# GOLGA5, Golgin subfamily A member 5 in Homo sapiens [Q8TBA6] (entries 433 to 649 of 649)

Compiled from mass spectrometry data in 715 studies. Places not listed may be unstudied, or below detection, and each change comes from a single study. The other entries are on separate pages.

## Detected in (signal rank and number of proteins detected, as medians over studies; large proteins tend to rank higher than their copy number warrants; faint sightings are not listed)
HEL92.1.7 cells: no. 3800 of 5800 (1 study)
SK-MEL-2 cells: no. 4000 of 6600 (1 study)
ML-2 cells: no. 3800 of 5800 (1 study)
LP-1 cells: no. 4500 of 8100 (1 study)
JeKo-1 cells: no. 3700 of 5500 (1 study)
brain endothelial cells: no. 4700 of 8500 (1 study)
Mono-Mac-6 cells: no. 4000 of 6000 (1 study)
iPSC-derived neurons: no. 4200 of 6600 (1 study)
T-ALL cells: no. 4500 of 7500 (1 study)
SET-2 cells: no. 4000 of 5900 (1 study)
SD-1 cells: no. 3900 of 5700 (1 study)
RS4;11 cells: no. 4000 of 5800 (1 study)
SIG-M5 cells: no. 4000 of 5800 (1 study)
LS174T cells: no. 4100 of 6000 (1 study)
CD8+ CAR-T cells: no. 4200 of 6400 (1 study)
NB4 cells: no. 4100 of 6000 (1 study)
PLB-985 cells: no. 4100 of 5900 (1 study)
EOL-1 cells: no. 4000 of 5900 (1 study)
OCI-AML5 cells: no. 4100 of 5900 (1 study)
KG-1 cells: no. 4100 of 6000 (1 study)
jejunal enterocytes: no. 4200 of 6200 (1 study)
MOLT-4 cells: no. 4200 of 6100 (1 study)
brain: no. 4300 of 6300 (1 study)
A2780 cells: no. 4700 of 7300 (3 studies, 3000 to 4700)
melanoma: no. 4700 of 7400 (2 studies, 4700 to 4800)
liver metastasis: no. 4800 of 7000 (1 study)
medulloblastoma: no. 5200 of 8200 (1 study)
QBI-293 cells: no. 4900 of 7000 (1 study)
Merkel cell carcinoma xenograft tumor (Homo sapiens with Mus musculus): no. 6000 of 11000 (1 study)
medulloblastoma tumor: no. 5300 of 8300 (1 study)
SEM cells: no. 5300 of 8100 (1 study)
mobilized peripheral blood CD34+ cells: no. 5400 of 8300 (1 study)

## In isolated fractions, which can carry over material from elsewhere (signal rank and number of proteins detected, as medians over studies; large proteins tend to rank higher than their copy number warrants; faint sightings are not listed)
A549 cells, early endosomes (Homo sapiens with Influenza A virus): no. 540 of 7400 (1 study)
HEK293T cells, SEC61b-positive ER membrane vesicles: no. 300 of 1700 (1 study)
NCI-H358 cells in decellularized lung scaffold, extracellular matrix extract (Homo sapiens with Rattus norvegicus): no. 460 of 3000 (1 study)
HEK293T cells, REEP5-positive ER membrane vesicles: no. 590 of 3700 (1 study)
fibroblasts, organelles: no. 840 of 6700 (1 study)
Caco-2 cells, membranes: no. 530 of 2600 (1 study)
fibroblasts, organelles (Homo sapiens with Murine respirovirus): no. 880 of 6700 (1 study)
K562 cells, lysosomes: no. 660 of 3700 (1 study)
PC-3 cells, membranes: no. 740 of 4600 (1 study)
rhabdomyosarcoma cells, membranes: no. 760 of 4500 (1 study)
PNT2 cells, membranes: no. 670 of 3000 (1 study)
ARPE-19 cells, early endosomes: no. 640 of 2600 (1 study)
HEK293T cells, lysosomes: no. 680 of 2700 (1 study)
HEK293 cells, mitochondria: no. 1100 of 6900 (3 studies, 1000 to 1600)
HEK293T cells, microsomes: no. 1200 of 6400 (1 study)
IMR-5 cells, plasma membrane: no. 1100 of 4500 (1 study)
retinal pigment epithelium, mitochondria-enriched fraction: no. 1100 of 4100 (1 study)
glioblastoma cells, mitochondria-associated membranes: no. 1600 of 7500 (1 study)
neuroblastoma xenograft, plasma membrane: no. 1300 of 4400 (1 study)
SK-N-AS cells, plasma membrane: no. 1300 of 4400 (1 study)
fibroblasts, nucleus: no. 1900 of 6600 (1 study)
fibroblasts, nucleus (Homo sapiens with Murine respirovirus): no. 1900 of 6600 (1 study)

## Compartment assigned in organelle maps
golgi apparatus: Flp-In 293 cells, U2OS cells, liver, HEK293 cells, SGBS adipocytes, THP-1 cells, CFBE41o- cells
Golgi apparatus: U2OS cells, THP-1 cells, iNeurons, CFBE41o- cells

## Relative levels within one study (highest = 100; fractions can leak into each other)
upper aerodigestive tract cancer cell lines 100, endometrium cancer cell lines 84, prostate cancer cell lines 84, breast cancer cell lines 81, down to haematopoietic and lymphoid cancer cell lines 35
RERF-LC-KJ cells 100, ABC-1 cells 82, PC-3 cells 8
HCC1419 cells 100, MCF7 cells 87, MDA-MB-157 cells 84, HCC38 cells 74, down to CAL-51 cells 54
SUM185PE cells 100, HCC1937 cells 86, MDA-MB-453 cells 80, BT-549 cells 63, down to HCC1599 cells 50
RPMI-7951 cells 100, A375 cells 71, G-361 cells 71, SK-MEL-3 cells 55, down to SK-MEL-1 cells 15
TANOUE cells 100, NALM-16 cells 82, COG-LL-356h cells 70, TALL-104 cells 64, down to Kasumi-2 cells 29
SU.86.86 cells 100, COR-L24 cells 43, KYSE-270 cells 42, TT cells 35
Caco-2 cells membranes 100, PNT2 cells membranes 72, SK-BR-3 cells membranes 37
SK-N-AS cells 100, CAL-33 cells 97, HEK293T cells 66, Jurkat cells 47
SNU-387 cells 100, PLC/PRF/5 cells 73, SNU-182 cells 59, HepG2 cells 38, down to HLF cells 15
MCF7 cells 100, A431 cells 95, NCI-H2030 cells 94, SK-MEL-2 cells 44, down to K562 cells 22
SW1990 cells 100, AsPC-1 cells 74, MIA PaCa-2 cells 51, HPAC cells 48, down to PANC-1 cells 32
MCF7 cells 100, LNCaP cells 69, A549 cells 33, HepG2 cells 30, down to K562 cells 6
GIN31 cells membranes 100, GIN8 cells membranes 66, astrocytes membranes 63, GIN28 cells membranes 47
CaOV3 cells 100, NIH:OVCAR-3 cells 79, SK-OV-3 cells 77, OVSAHO cells 71, down to JHOC-5 cells 48
fractions of HEK293T cells: REEP5-positive ER membrane vesicles 100, microsomes 53, whole 14
fractions of HEK293T cells: SEC61b-positive ER membrane vesicles 100, microsomes 59, whole 23

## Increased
6 Gy irradiation (48 h) vs untreated, in PBRM1 knockout cells, in human 1BR3-hTERT immortalized fibroblasts: 1.4-fold (n=2)
22Rv1 prostate cancer cells vs benign RWPE-1 cells, both in MEM, in human 22Rv1 prostate cancer cells vs human RWPE-1 benign prostate epithelial cells: 1.6-fold (n=3)
EBV infection (28 days) vs uninfected, in primary B cells isolated from human peripheral blood and cultured: 1.3-fold (n=3)
BT-549 triple-negative breast cancer cells vs non-tumorigenic MCF-10A cells, in human BT-549 breast cancer cells vs human MCF-10A breast epithelial cells: 3.2-fold (n=9)
covalent PIN1 inhibitor CL41 vs DMSO, in cultured human cells: 1.4-fold (n=2)
covalent PIN1 inhibitor CL71 vs DMSO, in cultured human cells: 1.3-fold (n=2)
STM METTL3 inhibitor vs DMSO, in cultured human cells: 1.7-fold (n=4)
embryoid body differentiation vs undifferentiated stem cells, in embryoid bodies differentiated from human HS980 embryonic stem cells vs human HS980 embryonic stem cells: 1.6-fold (n=3)
doxycycline-induced EWSR1-FLI1 knockdown vs untreated, in human EW-7 Ewing sarcoma cells with doxycycline-inducible EWSR1-FLI1 shRNA: 1.8-fold (n=3)
SDHA knockout vs control, in human HEK293 cells: 1.5-fold (n=3)
MARCHF6 knockout vs non-targeting control, in human HEK293T cells: 1.5-fold (n=3)
Torin2 (24 h) vs DMSO, in human HMC3 microglial cells: 2-fold (n=3)
PHD2 and GSTP1 double knockout vs control, in human HT29 colorectal cancer cells: 1.6-fold (n=3)
ionizing radiation-induced senescence vs proliferating cells, in human hTERT RPE-1 retinal pigment epithelial cells: 1.5-fold (n=4)
induced hepatocytes vs iPSCs, both control, in induced hepatocytes differentiated from human iPSCs in culture vs human induced pluripotent stem cells: 2.4-fold (n=5)
day 17 of differentiation vs day 0, in human induced pluripotent stem cells differentiated into keratinocytes in culture: 1.7-fold (n=5)
day 7 of differentiation vs day 0 iPSCs, in human Ff-I01 iPSCs differentiated into hepatocyte-like cells in 2D culture: 1.7-fold (n=3)
day 9 of differentiation vs day 0 iPSCs, in human Ff-I01 iPSCs differentiated into hepatocyte-like cells in 2D culture: 1.5-fold (n=3)
day 11 of differentiation vs day 0 iPSCs, in human Ff-I01 iPSCs differentiated into hepatocyte-like cells in 2D culture: 1.9-fold (n=3)
day 13 of differentiation vs day 0 iPSCs, in human Ff-I01 iPSCs differentiated into hepatocyte-like cells in 2D culture: 3.9-fold (n=3); this study has 2 more such comparisons
CTL019 CAR-T cells (3 days) vs no CAR-T cells, non-targeting control, in human JeKo-1 mantle cell lymphoma cells with CRISPR activation: 2.6-fold (n=3)
PMA vs untreated, in SNORD127-inactivated cells, in human K562 cells with SNORD127 gene inactivated: 1.7-fold (n=3)
PMA vs untreated, in SNORD98-inactivated cells, in human K562 cells with SNORD98 gene inactivated: 1.5-fold (n=4)
PMA vs untreated, in SNORD91A-inactivated cells, in human K562 cells with SNORD91A gene inactivated: 1.7-fold (n=4)
ATP6V1E1 knockdown vs non-targeting control, in lysosomes isolated by Lyso-IP from human K562 CRISPRi cells (total lysosomal extract): 1.8-fold (n=3)
LIN28A overexpression vs empty vector, in human K562 cells stably transduced with a lentiviral vector: 1.5-fold (n=3)
differentiation day 4 (96 h) vs proliferating myoblasts (day -1), in immortalized human KM155C25 skeletal muscle satellite cells: 1.3-fold (n=3)
hepatocellular carcinoma tumor vs adjacent non-tumor tissue, in liver tissue from patients with hepatocellular carcinoma: 2-fold (n=124)
LNCaP prostate cancer cells vs benign RWPE-1 cells, both in MEM, in human LNCaP prostate cancer cells vs human RWPE-1 benign prostate epithelial cells: 2-fold (n=3)
10 nM R1881 vs ethanol vehicle, in human LNCaP cells grown in charcoal-stripped serum medium: 2-fold (n=3)
TGF-β1 (10 days) vs untreated, in human MCF10A cells: 1.8-fold (n=2)
FGF2 (24 h) vs control, in human MCF-7 breast cancer cells: 1.6-fold (n=3)
hypoxia (1% O2) vs normoxia, in mitochondria isolated from human MCF-7 cells: 2.6-fold
STARD7 shRNA knockdown vs control shRNA, in human MCF7 breast cancer cells: 1.7-fold (n=3)
palbociclib (7 days) vs DMSO, in serum-containing medium, in human MDA-MB-231 breast cancer cells: 1.5-fold (n=2)
palbociclib (7 days) vs DMSO, serum-free medium for the last 24 h, in human MDA-MB-231 breast cancer cells: 1.3-fold (n=3)
MDA-MB-231 triple-negative breast cancer cells vs non-tumorigenic MCF-10A cells, in human MDA-MB-231 breast cancer cells vs human MCF-10A breast epithelial cells: 2.3-fold (n=9)
radioresistant vs parental (radiosensitive), in human MDA-MB-231 triple-negative breast cancer cells: 2.7-fold (n=3)
IGF1 supplementation vs none, day 3 of differentiation, in primary human myotubes differentiated in culture from skeletal muscle myoblasts in serum-free medium: 2-fold (n=4)
doxycycline-induced CDS2 knockout vs DMSO vehicle, in human OMM2.5 uveal melanoma cells expressing Cas9 with a doxycycline-inducible CDS2 sgRNA: 1.3-fold (n=3)
JWJ-01-306 (5 days) vs DMSO, in human pancreatic ductal adenocarcinoma cells: 2.1-fold (n=3)
sotorasib plus JWJ-01-306 vs sotorasib alone (5 days), in human pancreatic ductal adenocarcinoma cells: 1.7-fold (n=3)
day 59 duct-like organoids vs day 13 pancreatic progenitors, in pancreatic cells differentiated in vitro from human embryonic stem cell line HUES8: 1.5-fold (n=3)
500 nM brequinar (7 days) vs DMSO, in human PaTu-8902 pancreatic cancer cells: 1.5-fold (n=3)
5 uM brequinar (7 days) vs DMSO, in human PaTu-8902 pancreatic cancer cells: 1.7-fold (n=3)
10 µM TBBPA vs DMSO (8 days), in in vitro differentiated human SGBS adipocytes: 2.1-fold (n=4)
10 µM TCBPA vs DMSO (8 days), in in vitro differentiated human SGBS adipocytes: 1.9-fold (n=4)
differentiated vs undifferentiated, wild type, in human SH-SY5Y neuroblastoma cells: 2.1-fold (n=3)
retinoic acid in 10% FBS for 6 days vs undifferentiated, in human SH-SY5Y neuroblastoma cells: 2.2-fold (n=3)
retinoic acid in 3% FBS for 6 days vs undifferentiated, in human SH-SY5Y neuroblastoma cells: 2-fold (n=3)
acidic pH 6.4 vs pH 7.4, both in hypoxia, in human SW1222 colorectal cancer cells: 1.8-fold (n=3)
PMA-differentiated M0 macrophages vs undifferentiated THP-1 monocytes, in PMA-differentiated human THP-1 macrophages vs human THP-1 cells: 1.7-fold (n=3)
DON plus prostratin vs untreated, in human U1 promonocytic cells latently infected with HIV-1: 1.3-fold (n=3)
1 nM R1881 for 28 h vs DMSO, in human VCaP prostate cancer cells after 2 days in hormone-deprived medium: 1.9-fold (n=3)

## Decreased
PeS-9 (4 µM, 48 h) vs DMSO vehicle, in human 22Rv1 prostate cancer cells: 1.6-fold (n=3)
prototypic OROV BeAn infection vs mock, in brain organoids derived from human induced pluripotent stem cells: 1.6-fold (n=3)
STBD1 siRNA knockdown vs control siRNA, in human clear cell renal cell carcinoma (ccRCC) cell line cells: 1.8-fold (n=3)
cortical organoids (BrainPhys medium) vs undifferentiated iPSCs, in 10-week cortical organoids differentiated from human induced pluripotent stem cells vs human induced pluripotent stem cells (UCLiOO017-A-1 line): 12-fold (n=3)
Barrett's esophagus vs normal esophagus, in esophageal biopsies from humans: 7.9-fold (n=5)
cysteine-free medium vs complete medium (24 h), in human HEK293T cells: 1.6-fold (n=4)
MLN4924 vs DMSO in cysteine-free medium, in human HEK293T cells: 1.9-fold (n=4)
HNF4A DNA-binding domain deletion vs wild type, at day 9, in hepatic progenitor cells (day 9 of differentiation) derived from human embryonic stem cells: 2.5-fold (n=4)
HNF4A DNA-binding domain deletion vs wild type, at day 16, in immature hepatocytes (day 16 of differentiation) derived from human embryonic stem cells: 1.6-fold (n=4)
simvastatin (25 µM, 48 h) vs vehicle control, in human HepG2 cells: quantified only in control (n=3, technical repeats)
day 6 vs day 0 of neuronal differentiation, in H9 human embryonic stem cells differentiating into induced neurons by NGN2 induction: 1.3-fold (n=2)
day 12 vs day 0 of neuronal differentiation, in H9 human embryonic stem cells differentiating into induced neurons by NGN2 induction: 1.3-fold (n=2)
day 7 of neuronal induction vs undifferentiated iPSCs, in human iPSC-derived cells carrying doxycycline-inducible NGN2, cultured feeder-free: 1.7-fold (n=3)
day 14 of neuronal induction vs undifferentiated iPSCs, in human iPSC-derived cells carrying doxycycline-inducible NGN2, cultured feeder-free: 2.9-fold (n=3)
day 60 vs day 5 of maturation, cTnC D65A mutant, in human iPSC-derived cardiomyocytes: 2.2-fold (n=3)
day 3 of neuronal differentiation vs undifferentiated iPSCs, in human KOLF2.1J iPSCs differentiated into neurons in culture: 1.8-fold (n=5)
day 7 of neuronal differentiation vs undifferentiated iPSCs, in human KOLF2.1J iPSCs differentiated into neurons in culture: 1.7-fold (n=5)
day 10 of neuronal differentiation vs undifferentiated iPSCs, in human KOLF2.1J iPSCs differentiated into neurons in culture: 2.3-fold (n=5)
day 14 of neuronal differentiation vs undifferentiated iPSCs, in human KOLF2.1J iPSCs differentiated into neurons in culture: 2.6-fold (n=5); this study has 2 more such comparisons
day 3 vs day 0 of doxycycline-induced NGN3 differentiation, in human NGN3-inducible iPSC-derived neurons (NGN3m line) differentiated in culture: 1.5-fold (n=3)
100 nM crenolanib vs DMSO control, in human MOLM-14 acute myeloid leukemia cells: 1.5-fold (n=3)
M2a (M-CSF, then IL-4 and IL-13) vs M1 (GM-CSF, then LPS and IFN-γ), in primary human monocyte-derived macrophages differentiated in vitro from blood CD14+ monocytes: quantified only in M1 (n=4)
day 8 vs day 0 of neuronal induction, 3D culture, in human ReNcell neural stem cells differentiated into neurons: 1.4-fold (n=2)
day 18 vs day 0 of neuronal induction, 3D culture, in human ReNcell neural stem cells differentiated into neurons: 1.5-fold (n=2)

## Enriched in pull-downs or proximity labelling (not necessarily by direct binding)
mycBirA*-Rab11a vs mycBirA* alone, in streptavidin pull-downs from human A2780 ovarian cancer cells expressing mycBirA*: quantified only in Rab11a (n=4)
mycBirA*-Rab25 vs mycBirA* alone, in streptavidin pull-downs from human A2780 ovarian cancer cells expressing mycBirA*: quantified only in Rab25 (n=4)
HA-SARS-CoV ORF3a pull-down vs control pull-down, in anti-HA pull-downs from human A549 cells expressing HA-tagged viral proteins: quantified only in SARS ORF3a (n=4)
TurboID-KCNK3 pull-down vs YFP or empty-vector control, in streptavidin pull-downs of biotinylated proteins from human cells expressing TurboID constructs: 2.6-fold (n=4)
METTL3-BirA* (C-terminal) pull-down vs NLS-BirA*, in streptavidin BioID pull-downs from human HEK293 T-REx Flp-In cells: 2-fold (n=4)
Kir2.1 Δ314-315 mutant BioID vs transmembrane control BioID, in BirA*-FLAG bait BioID streptavidin pull-downs from human Flp-In T-REx 293 cells: 3.1-fold (n=3)
nsp1-BioID2 pull-down vs BioID2-HA control pull-down, in streptavidin pull-downs of biotinylated proteins from human HEK293 cells expressing BioID2 fusions: quantified only in nsp1-BioID2 (n=2)
wild-type GCase pull-down vs empty vector control, in anti-FLAG pull-downs from human Flp-In T-REx HEK293 cells inducibly expressing V5-FLAG-tagged GCase or empty vector: 16-fold (n=2)
E326K GCase pull-down vs empty vector control, in anti-FLAG pull-downs from human Flp-In T-REx HEK293 cells inducibly expressing V5-FLAG-tagged GCase or empty vector: 4.1-fold (n=2)
APEX2-CFTR WT pull-down vs non-transfected cells, in streptavidin pull-downs of biotinylated proteins from human HEK293 cells: quantified only in APEX2-CFTR WT (n=3)
SLC6A8 wild-type pull-down vs GFP alone, in Strep-Tactin pull-downs from human HEK293 Jump-In cells expressing Strep-HA tagged bait: quantified only in SLC6A8 WT (n=2)
SLC4A4 pull-down vs GFP alone, in StrepTactin pull-downs from doxycycline-induced human HEK 293 cells overexpressing a Strep-HA-tagged bait: quantified only in SLC4A4 (n=2)
TurboID-TMEM192 vs cytosolic TurboID-NES, both after starvation and replenishment, in streptavidin pull-downs of biotinylated proteins from human Flp-In T-REx 293 cells expressing TurboID fusions: 2.9-fold (n=3)
HDAC1-BirA* pull-down vs BirA*-NLS, in streptavidin pull-downs from human HEK293T cells transiently expressing BirA* fusion proteins: 2.6-fold (n=3)
BirA*-CoREST1 pull-down vs BirA*-NLS, in streptavidin pull-downs from human HEK293T cells transiently expressing BirA* fusion proteins: 2.3-fold (n=3)
BirA*-PHF21A pull-down vs BirA*-NLS, in streptavidin pull-downs from human HEK293T cells transiently expressing BirA* fusion proteins: 3-fold (n=3)
APEX2-SEC31A vs APEX2 alone, in parental cells, in human 293T cells expressing APEX2 alone or APEX2-tagged ER exit site components: quantified only in PAR SEC31A (n=4)
APEX2-SEC12 vs APEX2 alone, in TECPR2 mutant cells, in human 293T cells expressing APEX2 alone or APEX2-tagged ER exit site components: quantified only in MUT SEC12 (n=4)
APEX2-SEC13 vs APEX2 alone, in TECPR2 mutant cells, in human 293T cells expressing APEX2 alone or APEX2-tagged ER exit site components: quantified only in MUT SEC13 (n=4)
APEX2-SEC16A vs APEX2 alone, in TECPR2 mutant cells, in human 293T cells expressing APEX2 alone or APEX2-tagged ER exit site components: quantified only in MUT SEC16A (n=4); this study has 6 more such comparisons
PSMA4-BirA* pull-down vs BirA* alone, in streptavidin pull-downs from human HEK293T (Flp-In T-REx 293) cells with tetracycline-induced expression of the biotin ligase BirA*, grown with biotin: 2.6-fold (n=4)
PSMC2-BirA* pull-down vs BirA* alone, in streptavidin pull-downs from human HEK293T (Flp-In T-REx 293) cells with tetracycline-induced expression of the biotin ligase BirA*, grown with biotin: 3.9-fold (n=4)
TRMT112-BirA* pull-down vs BirA* alone, in BioID streptavidin pull-downs from human HEK293T cells: 4.4-fold (n=5)
anti-GFP vs anti-IgG pull-down, cells expressing GFP, in immunoprecipitates from human HEK293T cells: quantified only in anti-GFP, GFP (n=3)
anti-GFP vs anti-IgG pull-down, cells expressing GFP-SPP, in immunoprecipitates from human HEK293T cells: quantified only in anti-GFP, GFP-SPP (n=3)
anti-GFP vs anti-IgG pull-down, cells expressing mRFP-Q74 and GFP, in immunoprecipitates from human HEK293T cells: quantified only in anti-GFP, Q74+GFP (n=3)
anti-GFP vs anti-IgG pull-down, cells expressing mRFP-Q74 and GFP-SPP, in immunoprecipitates from human HEK293T cells: quantified only in anti-GFP, Q74+SPP (n=3)
TurboID-TMEM120A vs TurboID-NES, in streptavidin pull-downs from ER membrane fractions of human HEK293T cells treated with oleic acid: 5.4-fold (n=3)
N3pSof probe (200 µM) vs DMSO, in probe-labelled protein enrichments from human HEK293T cells: 2.1-fold (n=4)
EPHA2-BirA*-FLAG BioID vs YFP-BirA*-FLAG control, in streptavidin pull-downs from human HEK293 T-REx cells expressing BirA*-FLAG fusions, induced with tetracycline and treated with biotin: 11-fold (n=3)
SCYL1(WT)-BirA vs BirA only, in streptavidin pull-downs from human MCF-7 SCYL1 knockout cells expressing BirA fusion proteins: 2.3-fold (n=12)
IFNAR1-TurboID vs Lyn11-GFP-TurboID, no IFN-α2, in streptavidin pull-downs of biotinylated proteins from human MRC-5/hTERT lung fibroblasts expressing TurboID fusions: 19-fold (n=2)
IFNAR1-TurboID vs Lyn11-GFP-TurboID, both with IFN-α2 for 20 min, in streptavidin pull-downs of biotinylated proteins from human MRC-5/hTERT lung fibroblasts expressing TurboID fusions: quantified only in IFNAR1 20 min (n=3)
MFN2 pull-down vs IgG control pull-down, in wild-type cells, in anti-MFN2 immunoprecipitations from human MShef11 embryonic stem cells vs anti-IgG control immunoprecipitations from human MShef11 embryonic stem cells: 2.1-fold (n=3)
BirA-KINDLIN3 vs wild type, both with biotin, in streptavidin pull-downs from human NB4 promyelocytic leukemia cells differentiated with ATRA for 7 days: quantified only in BirA-KINDLIN3 + biotin (n=3)
Ac4GalNAz-labelled pull-down vs vehicle (DMSO) pull-down, in streptavidin pull-downs of newly synthesized extracellular matrix proteins from human NCI-H358 lung carcinoma cells grown in decellularized rat lung scaffolds: quantified only in scaffold Ac4GalNAz (n=3)
NS4A BioID vs negative control, in BioID proximity-labelled proteins from human T-REx HEK293 cells: 4.7-fold (n=4)
Rab27a-APEX2 pull-down vs NES-APEX2 pull-down, in streptavidin pull-downs of biotinylated proteins from human umbilical vein endothelial cells (HUVEC): 2.2-fold (n=3)
Rab3b-APEX2 pull-down vs NES-APEX2 pull-down, in streptavidin pull-downs of biotinylated proteins from human umbilical vein endothelial cells (HUVEC): 5.2-fold (n=3)

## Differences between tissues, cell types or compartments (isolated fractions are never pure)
late vs early endosomes, infected without amphotericin B, in Homo sapiens A549 cells: 9.4-fold lower (n=3)
membrane/organelle fraction vs cytosol, resting cells, in Homo sapiens CD4+ T cells: 4.1-fold higher (n=3)
fibroblasts vs embryonic stem cells, in Homo sapiens: 1.8-fold higher (n=3)
fibroblasts vs iPSCs, in Homo sapiens: 1.6-fold higher (n=3)
foreskin fibroblasts vs H9 embryonic stem cells, in Homo sapiens: 1.4-fold higher (n=3)
foreskin fibroblasts vs HS980 embryonic stem cells, in Homo sapiens: 1.4-fold higher (n=3)
HCT116 vs HCT15 cells, both with BSA vehicle, in Homo sapiens: 1.5-fold lower (n=6)
nuclear fraction vs cytoplasmic fraction, in Homo sapiens HEK293F cells: 4.8-fold higher (n=4)
microsomes vs cell lysate, in human HEK293T cells expressing cleavable epitope-tagged REEP5: 3.3-fold higher (n=3)
microsomes vs cell lysate, in human HEK293T cells expressing cleavable epitope-tagged SEC61b: 2.3-fold higher (n=3)
HT-29 cells vs iPSCs, in Homo sapiens: 1.6-fold lower (n=3)
KURAMOCHI vs CAOV3 cells, in Homo sapiens: 1.6-fold lower (n=6)
liver sinusoidal endothelial cells vs hepatocytes, in Homo sapiens: 3.6-fold lower (n=3)
RKO cells vs iPSCs, in Homo sapiens: 1.3-fold lower (n=3)

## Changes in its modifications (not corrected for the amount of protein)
S116 phosphorylation (Q8TBA6): 30 min anti-IgM stimulation vs unstimulated, both with DMSO solvent, in human BL-2 Burkitt lymphoma cells: 1.4-fold higher (n=2)
S116 phosphorylation (Q8TBA6): 10% serum (10 min) vs untreated, in human cardiac myocytes (HCM) in culture: 1.5-fold higher (n=4)
S116 phosphorylation (Q8TBA6): 10% serum (10 min) vs untreated, in human DLD-1 cells: 1.8-fold higher (n=4)
S116 phosphorylation (Q8TBA6): MRTX1257 (24 h) vs DMSO, in human NCI-H358 lung cancer cells: 2.1-fold lower (n=4)
S116 phosphorylation (Q8TBA6): 10% serum (10 min) vs untreated, in human HaCaT cells: 2.1-fold higher (n=4)
S116 phosphorylation (Q8TBA6): M2a (M-CSF, then IL-4 and IL-13) vs M1 (GM-CSF, then LPS and IFN-γ), in primary human monocyte-derived macrophages differentiated in vitro from blood CD14+ monocytes: 3.2-fold lower (n=4)
S116 phosphorylation (Q8TBA6): cisplatin for 24 h vs untreated, V5 control cells, in human OVCAR5 ovarian cancer cells: 1.8-fold lower (n=4)
S116 phosphorylation (Q8TBA6): cisplatin for 24 h vs untreated, V5-CT45 cells, in human OVCAR5 ovarian cancer cells: 2.5-fold lower (n=4)
S116 phosphorylation (Q8TBA6): okadaic acid vs untreated, in human retinal pigment epithelial cells: 1.4-fold lower (n=3)
T212 phosphorylation (Q8TBA6): 10% serum (10 min) vs untreated, in human cardiac myocytes (HCM) in culture: 3.5-fold higher (n=4)
Y54 tyrosine phosphorylation (Q8TBA6): CSK inhibitor (15 min) vs DMSO, in human HBL1 B-cell lymphoma cells: 2.4-fold higher (n=3)
Y54 tyrosine phosphorylation (Q8TBA6): 3-IB-PP1 (15 min) vs DMSO, in human TMD8 B-cell lymphoma cells expressing analog-sensitive CSK-T266G: 3-fold higher (n=2)